## Rattus norvegicus ENSRNOG00000070725 (Tubulin alpha chain)

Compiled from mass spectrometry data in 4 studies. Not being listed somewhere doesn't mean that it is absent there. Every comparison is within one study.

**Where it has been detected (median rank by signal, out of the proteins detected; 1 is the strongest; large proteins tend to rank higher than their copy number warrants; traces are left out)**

INS-1E cells; #4 of 10000 (1 study)
cerebellum molecular layer; #17 of 5100 (1 study)
cerebellar white matter; #24 of 4900 (1 study)
bone marrow mesenchymal stromal cells; #45 of 7300 (1 study)
trigeminal ganglion; #2900 of 4800 (1 study)

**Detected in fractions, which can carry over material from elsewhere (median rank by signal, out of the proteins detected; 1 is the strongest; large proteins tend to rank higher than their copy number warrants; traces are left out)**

INS-1E cells, cytoplasm; #3 of 6800 (1 study)
INS-1E cells, nucleus; #10 of 9300 (1 study)
INS-1E cells, membranes; #15 of 9300 (1 study)

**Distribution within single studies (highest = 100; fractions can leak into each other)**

fractions of INS-1E cells: cytoplasm 100, nucleus 36, whole 25, membranes 9

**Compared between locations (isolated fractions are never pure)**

Rattus norvegicus INS-1E cells | cytoplasm vs total lysate | 2.8-fold higher (n=3)
Rattus norvegicus INS-1E cells | membrane fraction vs total lysate | 3-fold lower (n=3)